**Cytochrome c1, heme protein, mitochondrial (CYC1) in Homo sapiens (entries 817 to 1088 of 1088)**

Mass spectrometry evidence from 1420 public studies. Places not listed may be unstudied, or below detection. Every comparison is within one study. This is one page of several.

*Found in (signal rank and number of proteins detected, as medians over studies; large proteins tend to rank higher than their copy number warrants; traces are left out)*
• LM2 cells	#4900 of 7400 (1 study)
• embryoid bodies	#5000 of 7200 (1 study)

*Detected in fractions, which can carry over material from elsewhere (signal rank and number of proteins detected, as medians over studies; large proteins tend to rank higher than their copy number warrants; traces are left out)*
• U2OS cells, mitochondrial membranes	#63 of 3600 (1 study)
• U2OS cells, mitochondria-enriched membranes	#73 of 3900 (1 study)
• HCT116 cells, mitochondria	#54 of 1900 (2 studies, 23 to 86)
• myeloma plasma cells, cell surface	#63 of 2000 (1 study)
• U2OS cells, mitochondria	#69 of 2100 (1 study)
• skeletal muscle, mitochondria-enriched fraction	#58 of 1100 (1 study)
• kidney tubulointerstitium, cellular fraction	#82 of 2000 (1 study)
• lung adenocarcinoma cell lines, membranes	#92 of 2200 (1 study)
• brain white matter, myelin	#140 of 4600 (1 study)
• glomerulus, cellular fraction	#110 of 2300 (1 study)
• NCI-H358 tumoroids, extracellular matrix extract	#120 of 2500 (1 study)
• middle frontal gyrus, membranes	#100 of 1700 (1 study)
• retina, RIPA buffer extract	#170 of 4600 (1 study)
• SH-SY5Y cells, mitochondria	#140 of 3000 (1 study)
• SH-SY5Y cells, cell surface	#130 of 2300 (1 study)
• HEK293T cells, mitochondria	#140 of 2800 (3 studies, 110 to 210)
• glioblastoma cells, mitochondria-associated membranes	#240 of 7500 (1 study)
• HEK293 cells, mitochondria	#160 of 3100 (6 studies, 75 to 740)
• substantia nigra, synaptosomes	#96 of 1100 (1 study)
• SK-N-AS cells, plasma membrane	#200 of 4400 (1 study)
• skin, amyloid fibril extract	#130 of 1900 (1 study)
• HAP1 cells, mitochondria	#170 of 2700 (1 study)
• BV-173 cells, cell surface	#160 of 2500 (1 study)
• MCF7 cells, membrane and organelle fraction	#150 of 1800 (1 study)
• neuroblastoma xenograft, plasma membrane	#240 of 4300 (1 study)
• RPMI 8226 cells, cell surface	#210 of 2900 (2 studies, 120 to 300)
• myeloma cell lines, cell surface	#120 of 850 (1 study)
• K562 cells, mitochondria insoluble fraction	#210 of 2700 (1 study)
• CD138+ myeloma plasma cells, cell surface	#95 of 510 (1 study)
• IMR-5 cells, plasma membrane	#290 of 4500 (1 study)
• Caco-2 cells, membranes	#220 of 2600 (1 study)
• induced pluripotent stem cells, mitochondria-enriched membranes	#250 of 3300 (1 study)
• brain, extracellular matrix	#160 of 1200 (1 study)
• fetal cortex cerebroids, insoluble extracellular matrix fraction	#250 of 2500 (1 study)
• HCT116 cells, membranes	#280 of 3100 (2 studies, 240 to 320)
• L363 cells, cell surface	#280 of 3000 (1 study)
• SEM cells, cell surface	#260 of 2400 (1 study)
• umbilical vein endothelial cells, mitochondria	#290 of 2900 (1 study)
• SK-N-BE(2)-C cells, plasma membrane	#370 of 4900 (1 study)
• retinal pigment epithelium, mitochondria-enriched fraction	#340 of 4100 (1 study)
• MIA PaCa-2 cells, membranes	#260 of 2300 (1 study)
• fibroblasts, mitochondria-enriched membranes	#300 of 3100 (1 study)
• cerebral cortex, microvessels	#430 of 6100 (1 study)
• DOK cells, migrasomes	#270 of 2300 (1 study)
• PNT2 cells, membranes	#320 of 3000 (1 study)
• rhabdomyosarcoma cells, membranes	#390 of 4500 (1 study)
• SK-BR-3 cells, membranes	#300 of 2500 (1 study)
• U2OS cells, nucleus	#250 of 1600 (1 study)
• MCF-12F cells, mitochondria	#290 of 2100 (1 study)
• NCCIT cells, membranes	#370 of 3400 (1 study)
• A549 cells, nucleus	#250 of 1500 (1 study)
• angular gyrus, Sarkosyl-soluble fraction	#420 of 4000 (1 study)
• 16HBE14o- cells, microvesicles	#420 of 3800 (1 study)
• PC-3 cells, extracellular vesicles	#420 of 3600 (1 study)
• dermal fibroblasts, extracellular matrix	#260 of 1400 (1 study)
• MDA-MB-231 cells, mitochondria	#320 of 2100 (1 study)
• hippocampus, lysis buffer extract	#480 of 4300 (1 study)
• BEL-1 cells, cell surface	#350 of 2300 (1 study)
• NCI-H358 cells in decellularized lung scaffold, extracellular matrix extract (Homo sapiens with Rattus norvegicus)	#400 of 3000 (1 study)
• EBV B lymphoblastoid cells, cell surface	#390 of 2700 (1 study)
• liver, low-speed pellet	#450 of 3600 (1 study)
• HEK293 cells, soluble fraction	#500 of 4300 (1 study)
• K562 cells, mitochondria	#420 of 3100 (1 study)
• HCT116 cells, nucleus	#450 of 3500 (3 studies, 100 to 570)
• Kelly cells, plasma membrane	#440 of 3400 (1 study)
• cerebral cortex, synaptoneurosomes	#570 of 5400 (1 study)
• angular gyrus, sarkosyl-insoluble fraction	#680 of 7500 (1 study)
• T47D cells, mitochondria	#360 of 2100 (1 study)
• MM.1S cells, cell surface	#440 of 2900 (1 study)
• HepG2 cells, mitochondria	#340 of 1700 (1 study)
• spinal cord, synaptoneurosomes	#620 of 5500 (1 study)
• AMO-1 cells, cell surface	#460 of 3000 (2 studies, 380 to 550)
• RS4;11 cells, cell surface	#440 of 2600 (1 study)
• HEK293 cells, exported nanoparticle-condensate complexes	#440 of 2500 (1 study)
• ARH-77 cells, cell surface	#450 of 2500 (1 study)
• TOM-1 cells, cell surface	#440 of 2300 (1 study)
• PC-3 cells, membranes	#620 of 4600 (1 study)
• SH-SY5Y cells, plasma membrane	#630 of 4600 (1 study)
• U2OS cells, chromatin	#610 of 4400 (2 studies, 570 to 650)
• fetal cortex cerebroids, soluble ECM fraction	#510 of 2800 (1 study)
• kidney organoids, cellular fraction	#650 of 4100 (1 study)
• kidney organoids, extracellular matrix	#610 of 3500 (1 study)
• liver, microsomes	#640 of 3800 (1 study)
• LAPC-4 cells, extracellular vesicles	#790 of 5600 (1 study)
• K562 cells, mitochondria soluble fraction	#500 of 2200 (1 study)
• SH-SY5Y cells, extracellular neuromelanin-like granules	#460 of 1900 (1 study)
• HEK293T cells, gel filtration complex fractions	#430 of 1500 (1 study)
• kidney tubulointerstitium, extracellular matrix-enriched fraction	#430 of 1500 (1 study)
• HEK293 cells, nucleoplasm	#650 of 3400 (1 study)
• MOLM-13 cells, mitochondria	#520 of 2100 (1 study)
• NBL-S cells, plasma membrane	#810 of 4800 (1 study)
• HEK293F cells, nucleus	#850 of 5100 (1 study)
• U2OS cells, microtubule-enriched residue	#640 of 2800 (1 study)
• SHEP21N cells, membranes	#700 of 3200 (1 study)
• BLaER1 cells, chromatin	#880 of 4800 (1 study)
• adipocytes, mitochondria	#580 of 2000 (1 study)
• P493-6 cells, membranes	#690 of 2700 (1 study)
• iPSC-derived motor neurons, synaptosomes	#770 of 3300 (1 study)
• appendix, lysosome-enriched fraction	#620 of 2100 (1 study)
• HEK293T cells, FUS droplets	#650 of 2400 (1 study)
• HCT116 cells, cytoplasm	#700 of 2700 (1 study)
• MDA-MB-231 cells, nucleus	#920 of 4600 (1 study)
• BEAS-2B cells, cytoplasm	#830 of 3800 (1 study)
• NGP cells, plasma membrane	#1000 of 5500 (1 study)
• iPSC-derived cortical neurons, insoluble fraction	#790 of 3200 (1 study)
• HEK293F cells, microsomes	#840 of 3500 (1 study)
• REH cells, cell surface	#680 of 2300 (1 study)
• MDA-MB-231 cells, membranes	#930 of 4300 (1 study)
• colorectal cancer organoids, culture medium	#860 of 3700 (1 study)
• NLF cells, plasma membrane	#940 of 4300 (1 study)
• 16HBE14o- cells, microvesicles (Homo sapiens with Mycobacteroides abscessus)	#1000 of 4500 (1 study)
• engineered vascular tissue, soluble extract	#1400 of 8100 (1 study)
• metastatic melanoma tissue, extracellular vesicles	#1300 of 6000 (1 study)
• retina, lysis buffer extract	#1100 of 4400 (1 study)
• RPE1 cells, chromatin	#1200 of 4600 (1 study)
• hippocampus, RIPA buffer extract	#1100 of 4200 (1 study)
• iPSC-derived cardiac fibroblast matrix, decellularized extracellular matrix	#1400 of 5700 (1 study)
• fibroblasts, organelles	#1600 of 6700 (1 study)
• fibroblasts, organelles (Homo sapiens with Murine respirovirus)	#1700 of 6700 (1 study)
• foreskin fibroblasts, cytoplasm	#1600 of 5900 (1 study)
• fibroblasts, nucleus	#1900 of 6600 (1 study)
• IMR-90 cells, insoluble fraction	#2000 of 7300 (1 study)
• fibroblasts, nucleus (Homo sapiens with Murine respirovirus)	#2000 of 6600 (1 study)

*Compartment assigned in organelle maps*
• mitochondrion	U2OS cells, NCI-H1568 cells, NCI-H1975 cells, NCI-H2009 cells, NCI-H727 cells, Flp-In 293 cells, MRC-5 cells, fibroblasts, liver, HEK293 cells, SGBS adipocytes, THP-1 cells, iNeurons, iPSC-CMs, A549 cells

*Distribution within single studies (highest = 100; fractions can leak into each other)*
• HCC1419 cells 100, MCF7 cells 68, SUM149PT cells 67, MDA-MB-157 cells 64, down to HCC38 cells 39
• induced pluripotent stem cells 100, cortical neurons 92, neural progenitor cells 44
• hepatocytes 100, Kupffer cells 41, liver sinusoidal endothelial cells 19, hepatic stellate cells 13
• induced pluripotent stem cells 100, foreskin fibroblasts 96, embryoid bodies 42
• RKO cells 100, induced pluripotent stem cells 42, HT-29 cells 36
• BV-173 cells cell surface 100, SEM cells cell surface 51, BEL-1 cells cell surface 27, RS4;11 cells cell surface 25, down to KOPN-8 cells cell surface 7
• MOLM-13 cells 100, HL-60 cells 92, OCI-AML2 cells 91, MV4-11 cells 81, down to NB4 cells 26
• TANOUE cells 100, SUP-B15 cells 72, MN-60 cells 71, 697 cells 70, down to COG-LL-332h cells 37
• SU.86.86 cells 100, TT cells 87, KYSE-270 cells 76, COR-L24 cells 12
• NUGC cells 100, MKN cells 66, HFE cells 33
• CAL-33 cells 100, HEK293T cells 76, SK-N-AS cells 74, Jurkat cells 49
• HCT116 cells 100, U2OS cells 90, HEK293T cells 50, RPE1 cells 50
• HuH-1 cells 100, HepG2 cells 64, SNU-182 cells 62, HLE cells 62, down to SNU-387 cells 25
• MCF7 cells 100, NCI-H2030 cells 92, BLM cells 64, K562 cells 57, down to Jurkat cells 21
• Panc 10.05 cells 100, PANC-1 cells 99, HPAC cells 86, SW1990 cells 76, down to MIA PaCa-2 cells 35
• HuH-1 cells 100, PH5CM-LTb1 cells 73, HepG2 cells 64, SNU-182 cells 62, down to SNU-387 cells 25
• KURAMOCHI cells 100, CaOV3 cells 75, JHOC-5 cells 58, A2780 cells 56, down to SK-OV-3 cells 25
• MCF10A cells 100, BT-549 cells 72, MDA-MB-231 cells 28
• fractions of MDA-MB-231 cells: motile vesicles 100, blebbisomes 56, large extracellular vesicles 21, small extracellular vesicles 1

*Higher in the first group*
• 6 Gy irradiation (48 h) vs untreated, in PBRM1 knockout cells, in human 1BR3-hTERT immortalized fibroblasts: 1.3x (n=2)
• vemurafenib (24 h) vs untreated, in human A375 melanoma cells: 1.5x (n=3)
• osteogenic induction for 14 days vs growth medium (day 0), mock control cells, in human ASC/TERT1 adipose-derived mesenchymal stem cells carrying an empty vector: 1.7x (n=3)
• adipogenic differentiation (14 days) vs undifferentiated, in human bone marrow-derived mesenchymal stromal cells expanded in culture: 3.4x (n=5)
• neurons vs neural progenitor cells, in cortical neurons differentiated from human induced pluripotent stem cells vs neural progenitor cells differentiated from human induced pluripotent stem cells: 2x (n=6)
• cortical organoids (IDMA medium) vs undifferentiated iPSCs, in 10-week cortical organoids differentiated from human induced pluripotent stem cells vs human induced pluripotent stem cells (UCLiOO017-A-1 line): 2.7x (n=3)
• cortical organoids (BrainPhys medium) vs undifferentiated iPSCs, in 10-week cortical organoids differentiated from human induced pluripotent stem cells vs human induced pluripotent stem cells (UCLiOO017-A-1 line): 4.5x (n=3)
• 60 days of differentiation vs undifferentiated stem cells, in human neocortex-derived neuroepithelial stem cell cultures: 1.8x (n=3)
• 90 days of differentiation vs undifferentiated stem cells, in human neocortex-derived neuroepithelial stem cell cultures: 2.1x (n=3)
• rosiglitazone vs solvent control, in adipocytes differentiated in culture from stromal vascular fraction cells of human subcutaneous adipose tissue: 5.6x (n=7)
• Barrett's esophagus vs normal esophagus, in esophageal biopsies from humans: 2.4x (n=5)
• STIL vs FOXJ1-negative epithelium, in laser-microdissected epithelial cells from human fallopian tube lesions and high-grade serous carcinoma: 1.6x (n=8)
• YRDC knockdown vs control knockdown, both in high threonine medium, in human GSC456 glioblastoma stem cells: 1.4x (n=4)
• hypoxia (1% O2, 1 week) vs normoxia (21% O2), in human HEK293 wild-type cells: 1.7x (n=3)
• PNPLA3-I148M vs wild-type PNPLA3, in human Hep3B hepatoma cells with endogenous PNPLA3 (HiBiT-tagged): 1.4x (n=8)
• day 12 of HC3X differentiation vs day 0 undifferentiated, in human induced pluripotent stem cells undergoing hepatogenic differentiation: 1.7x (n=4)
• testosterone, follistatin and myokine cocktail combined vs untreated, in human embryonic stem cell-derived skeletal muscle myotubes (GENEA016 line) differentiated in culture: 1.5x (n=3)
• follistatin vs untreated, in human embryonic stem cell-derived skeletal muscle myotubes (GENEA016 line) differentiated in culture: 1.6x (n=3)
• RSL3 vs vehicle (DMSO), in human HT-1080 fibrosarcoma cells: 1.4x (n=3)
• Inflachromene (5 days) vs untreated, in proliferative early-passage human IMR90 lung fibroblasts: 1.5x (n=3)
• induced hepatocytes vs iPSCs, both control, in induced hepatocytes differentiated from human iPSCs in culture vs human induced pluripotent stem cells: 1.7x (n=5)
• Ngn2-induced neurons (18 days) vs hiPSCs, in human hiPSC-derived Ngn2-induced neurons vs human hiPSCs: 2x (n=2)
• ATG12 knockout vs wild type, in day-12 induced neurons derived from human H9 embryonic stem cells: 1.5x (n=3)
• day 40 neurons vs undifferentiated iPSCs, in human iPSC-derived NGN2-induced glial-free excitatory neurons (igNeurons) differentiated from iPSCs: 2.1x (n=3)
• day 7 of neuronal induction vs undifferentiated iPSCs, in human iPSC-derived cells carrying doxycycline-inducible NGN2, cultured feeder-free: 1.5x (n=3)
• day 14 of neuronal induction vs undifferentiated iPSCs, in human iPSC-derived cells carrying doxycycline-inducible NGN2, cultured feeder-free: 1.7x (n=3)
• aneurysm tissue without thrombus vs control aorta, in infrarenal abdominal aorta tissue from human adults: 1.9x (n=5)
• day 60 vs day 5 of maturation, wild type, in human iPSC-derived cardiomyocytes: 2.3x (n=3)
• day 60 vs day 5 of maturation, cTnC D65A mutant, in human iPSC-derived cardiomyocytes: 3.2x (n=3)
• day 21 of neuronal differentiation vs undifferentiated iPSCs, in human KOLF2.1J iPSCs differentiated into neurons in culture: 1.6x (n=5)
• day 28 of neuronal differentiation vs undifferentiated iPSCs, in human KOLF2.1J iPSCs differentiated into neurons in culture: 1.6x (n=5)
• day 5 vs day 0 of doxycycline-induced NGN3 differentiation, in human NGN3-inducible iPSC-derived neurons (NGN3m line) differentiated in culture: 1.5x (n=3)
• day 5 vs day 3 of doxycycline-induced NGN3 differentiation, in human NGN3-inducible iPSC-derived neurons (NGN3m line) differentiated in culture: 2.1x (n=3)
• day 7 of differentiation vs day 0 iPSCs, in human Ff-I01 iPSCs differentiated into hepatocyte-like cells in 2D culture: 1.6x (n=3)
• day 9 of differentiation vs day 0 iPSCs, in human Ff-I01 iPSCs differentiated into hepatocyte-like cells in 2D culture: 1.5x (n=3)
• day 11 of differentiation vs day 0 iPSCs, in human Ff-I01 iPSCs differentiated into hepatocyte-like cells in 2D culture: 1.9x (n=3)
• day 13 of differentiation vs day 0 iPSCs, in human Ff-I01 iPSCs differentiated into hepatocyte-like cells in 2D culture: 2x (n=3); this study has 2 more such comparisons
• PMA vs untreated, in SNORD127-inactivated cells, in human K562 cells with SNORD127 gene inactivated: 1.9x (n=3)
• PMA vs untreated, in SNORD98-inactivated cells, in human K562 cells with SNORD98 gene inactivated: 1.7x (n=4)
• PMA vs untreated, in SNORD91A-inactivated cells, in human K562 cells with SNORD91A gene inactivated: 1.6x (n=4)
• differentiation day 2 (48 h) vs proliferating myoblasts (day -1), in immortalized human KM155C25 skeletal muscle satellite cells: 1.4x (n=3)
• differentiation day 3 (72 h) vs proliferating myoblasts (day -1), in immortalized human KM155C25 skeletal muscle satellite cells: 1.4x (n=3)
• differentiation day 4 (96 h) vs proliferating myoblasts (day -1), in immortalized human KM155C25 skeletal muscle satellite cells: 1.5x (n=3)
• tamoxifen-resistant (TAMR) vs parental, both serum-starved and unstimulated, in human MCF7 breast cancer cells: 1.8x (n=3)
• day 10 vs day 1 of differentiation, with IGF1, in primary human myotubes differentiated in culture from skeletal muscle myoblasts in serum-free medium: 1.6x (n=4)
• doxycycline-induced CDS2 knockout vs DMSO vehicle, in human OMM2.5 uveal melanoma cells expressing Cas9 with a doxycycline-inducible CDS2 sgRNA: 1.4x (n=3)
• day 59 duct-like organoids vs day 13 pancreatic progenitors, in pancreatic cells differentiated in vitro from human embryonic stem cell line HUES8: 1.7x (n=3)
• retinoic acid (7 days) vs vehicle, in human SH-SY5Y neuroblastoma cells: 1.6x (n=3)
• differentiated vs undifferentiated, wild type, in human SH-SY5Y neuroblastoma cells: 2x (n=3)
• retinoic acid in 10% FBS for 6 days vs undifferentiated, in human SH-SY5Y neuroblastoma cells: 2.7x (n=3)
• retinoic acid then retinoic acid plus TPA in 10% FBS for 6 days vs undifferentiated, in human SH-SY5Y neuroblastoma cells: 2.2x (n=3)
• retinoic acid in 3% FBS for 6 days vs undifferentiated, in human SH-SY5Y neuroblastoma cells: 2.2x (n=3)
• retinoic acid then retinoic acid plus TPA in 3% FBS for 6 days vs undifferentiated, in human SH-SY5Y neuroblastoma cells: 1.9x (n=3)
• differentiation for 10 days vs undifferentiated, wild type, in human SH-SY5Y neuroblastoma cells: 2.1x (n=3)
• long-term endurance training vs untrained, in women, in vastus lateralis skeletal muscle of adult women: 1.3x (n=8)
• 2 days after wounding vs 1 day after wounding, in full-thickness skin biopsies from leg wounds of healthy older adults: 1.7x (n=14)
• Sertoli cell only syndrome vs obstructive azoospermia with normal spermatogenesis, in formalin-fixed paraffin-embedded testis biopsies from men with azoospermia: 2.2x (n=9)
• Semliki Forest virus infection vs mock, in human THP-1 cells: 2.5x (n=4)
• MVA infection (12 h) vs mock-infected (12 h), in PMA-differentiated human THP-1 macrophages: 1.4x (n=2)
• PMA-differentiated M0 macrophages vs undifferentiated THP-1 monocytes, in PMA-differentiated human THP-1 macrophages vs human THP-1 cells: 3.7x (n=3)
• H-RAS G12V transformation vs hTERT/SV40 immortalized cells, in human TIG-3 diploid fibroblast lines: 1.8x (n=4)
• temozolomide for 6 days vs untreated, in human U251 glioblastoma cells under continuous temozolomide treatment: 1.5x (n=5)

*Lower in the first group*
• TYW2 knockout vs wild type, in human A375 melanoma cells: 1.5x (n=6)
• riboflavin-deficient vs 1 µM riboflavin medium, 96 h, in human A375 melanoma cells: 1.7x (n=5)
• riboflavin-deficient vs 1 µM riboflavin medium, 144 h, in human A375 melanoma cells: 2.1x (n=5)
• EBV infection (2 days) vs uninfected, in primary B cells isolated from human peripheral blood and cultured: 1.3x (n=3)
• EBV infection (4 days) vs uninfected, in primary B cells isolated from human peripheral blood and cultured: 1.9x (n=3)
• EBV infection (7 days) vs uninfected, in primary B cells isolated from human peripheral blood and cultured: 1.9x (n=3)
• EBV infection (14 days) vs uninfected, in primary B cells isolated from human peripheral blood and cultured: 1.9x (n=3)
• EBV infection (28 days) vs uninfected, in primary B cells isolated from human peripheral blood and cultured: 1.8x (n=3)
• hESC-macrophage engraftment vs no macrophages, day 3, in engineered cardiac microtissues from human embryonic stem cell-derived cardiomyocytes and fibroblasts: 1.6x (n=7)
• colorectal adenocarcinoma vs matched benign colonic mucosa, in colorectal adenocarcinoma tissue of colorectal cancer patients vs colonic mucosa of colorectal cancer patients: 1.6x (n=15)
• LIN28B siRNA vs non-targeting control siRNA, in human Daoy medulloblastoma cells: 1.6x (n=3)
• embryoid bodies vs iPSCs, in embryoid bodies differentiated from human hi12 iPSCs vs human hi12 induced pluripotent stem cells: 2.4x (n=3)
• CSC-enriched spheroids in serum-free 3D culture vs adherent parental cells in serum-containing medium, in human HCT116 colorectal cancer cells: 1.6x (n=3)
• GTPBP8 knockout vs wild type, in mitochondria isolated from human HEK293 cells: 1.6x (n=3)
• chronic heat stress 39 °C for 4 days vs 37 °C, Hsp90α knockout, in human HEK293T cells: 1.5x (n=3)
• AIFM1 knockout vs wild type, in AIFM1 complex size-exclusion fractions (100-200 kDa) of lysates from human HEK293T cells: 2x (n=4)
• MLN4924 vs DMSO in complete medium, in human HEK293T cells: 1.5x (n=4)
• HNF4A DNA-binding domain deletion vs wild type, at day 16, in immature hepatocytes (day 16 of differentiation) derived from human embryonic stem cells: 2x (n=4)
• 25 µM mitragynine (24 h) vs DMSO vehicle, in human HT-29 colorectal adenocarcinoma cells: 1.7x (n=5)
• 50 µM mitragynine (24 h) vs DMSO vehicle, in human HT-29 colorectal adenocarcinoma cells: 1.5x (n=5)
• SARS-CoV infection (48 h) vs mock, in human Huh7 hepatoma cells: 1.4x (n=3)
• day 1 vs day 0 of neuronal differentiation, in H9 human embryonic stem cells differentiating into induced neurons by NGN2 induction: 1.4x (n=2)
• day 2 vs day 0 of neuronal differentiation, in H9 human embryonic stem cells differentiating into induced neurons by NGN2 induction: 1.5x (n=2)
• day 4 vs day 0 of neuronal differentiation, in H9 human embryonic stem cells differentiating into induced neurons by NGN2 induction: 1.4x (n=2)
• day 6 vs day 0 of neuronal differentiation, in H9 human embryonic stem cells differentiating into induced neurons by NGN2 induction: 1.6x (n=2)
• day 12 vs day 0 of neuronal differentiation, in H9 human embryonic stem cells differentiating into induced neurons by NGN2 induction: 1.4x (n=2)
• day 4 of differentiation vs day 0 iPSCs, in human Ff-I01 iPSCs differentiated into hepatocyte-like cells in 2D culture: 1.4x (n=2)
• diabetic kidney disease vs non-diseased kidney, in formalin-fixed paraffin-embedded kidney explant tissue from humans: 1.7x (n=5)
• day 34 vs day 22 of differentiation, in kidney organoids differentiated from human induced pluripotent stem cells: 1.7x (n=3)
• day 15 of differentiation vs day 0, wild type, in human LUHMES cells differentiated towards neurons in culture: 1.5x (n=3)
• CL1-5 cell line vs CL1-0 cell line, in membrane proteins from human lung adenocarcinoma cell lines: 1.7x (n=3)
• A-83-01 vs no inhibitor, both with TGFb, in human LX2 hepatic stellate cells: 1.5x (n=3)
• TR-57 (150 nM, 48 h) vs DMSO vehicle, in human MDA-MB-231 triple-negative breast cancer cells: 1.7x (n=11)
• MDA-MB-231 triple-negative breast cancer cells vs non-tumorigenic MCF-10A cells, in human MDA-MB-231 breast cancer cells vs human MCF-10A breast epithelial cells: 3.5x (n=9)
• formalin-fixed paraffin-embedded vs fresh frozen preservation, in WHO grade I meningioma tumour tissue from patients: 1.9x (n=8)
• neural progenitor cells vs pluripotent stem cells, in neural progenitor cells differentiated from human induced pluripotent stem cells vs human induced pluripotent stem cells: 2.3x (n=6)
• pancreatoblastoma vs normal, in formalin-fixed paraffin-embedded pancreas tissue from people: 2.1x (n=9)
• pancreatic ductal adenocarcinoma vs normal, in formalin-fixed paraffin-embedded pancreas tissue from people: 1.5x (n=9)
• 48 h after enzymatic dissociation vs undissociated monolayer, in human induced pluripotent stem cell-derived retinal pigment epithelium monolayers: 1.3x (n=3)
• periprosthetic joint infection vs non-infectious arthroplasty failure, in sonicate fluid from arthroplasty components removed at revision surgery from people: 1.8x (n=24)
• MZ1-resistant vs parental, in human SUM159 breast cancer cells: 1.9x (n=4)

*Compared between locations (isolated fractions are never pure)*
• density fraction 4 (endo-lysosomal-enriched EVs) vs fraction 1 (plasma membrane-enriched EVs), in extracellular vesicles isolated by density gradient from postmortem brain tissue of individuals with Alzheimer's disease: 4.1x higher (n=8)
• density fraction 7 (mitochondria-enriched EVs) vs fraction 4 (endo-lysosomal-enriched EVs), in extracellular vesicles isolated by density gradient from postmortem brain tissue of individuals with Alzheimer's disease: 12x higher (n=8)
• density fraction 8 vs fraction 1, in extracellular vesicles isolated by density gradient from postmortem brain tissue of individuals with Alzheimer's disease: 68x higher (n=5)
• membrane/organelle fraction vs cytosol, resting cells, in Homo sapiens CD4+ T cells: 4.2x higher (n=3)
• artery vs adjacent parenchyma, non-demented control, in Homo sapiens: 3.3x lower (n=4)
• nuclear vs cytoplasmic fraction, mock-infected, in Homo sapiens foreskin fibroblasts: 2x lower (n=3)
• nuclear fraction vs cytoplasmic fraction, in Homo sapiens HEK293F cells: 5.5x higher (n=4)
• microsomes vs cell lysate, in human HEK293T cells expressing cleavable epitope-tagged SEC61b: 1.7x lower (n=3)
• hepatic stellate cells vs hepatocytes, in Homo sapiens: 7.4x lower (n=3)
• Huh-7 Lunet hepatoma cells vs HEK293 cells, in Homo sapiens: 1.5x lower (n=4)
• KURAMOCHI vs OVSAHO cells, in Homo sapiens: 2.7x higher (n=6)
• KURAMOCHI vs NIHOVCAR3 cells, in Homo sapiens: 2.6x higher (n=6)
• liver sinusoidal endothelial cells vs hepatocytes, in Homo sapiens: 5.3x lower (n=3)
• MCF-7 vs HEK293 cells, in Homo sapiens: 2.8x higher (n=3)
• MoVes vs small EVs, in extracellular vesicles from human MDA-MB-231 breast cancer cells: 470x higher (n=3)
• nucleus vs whole cell input, in human neural stem cells: 1.9x lower (n=4)
• hSYN1::dTomato+ neurons vs SOX2::EGFP+ progenitors at day 90, in Homo sapiens: 1.4x higher (n=3)
• stroma vs tumor epithelium, in Homo sapiens: 3.7x lower (n=15)
• RKO cells vs iPSCs, in Homo sapiens: 2.3x higher (n=3)
• skull vs pelvis, in Homo sapiens: 1.6x lower (n=15)
• white matter vs cortex in control brain, in laser-microdissected formalin-fixed post-mortem human brain tissue: 2.6x lower (n=3)

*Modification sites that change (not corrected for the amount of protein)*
• K310 acetylation (P08574): HDAC3 knockout with catalytically inactive HDAC3 vs wild type, in human HAP1 cells: 1.7x lower (n=3)
• K318 acetylation (P08574): HDAC3 knockout with catalytically inactive HDAC3 vs wild type, in human HAP1 cells: 1.5x lower (n=3)
• K50 ubiquitylation (diGly remnant) (P08574): GCN2 knockout vs AAVS1 control, both treated with azacytidine (4 h), in human HAP1 cells: 2.9x higher (n=3)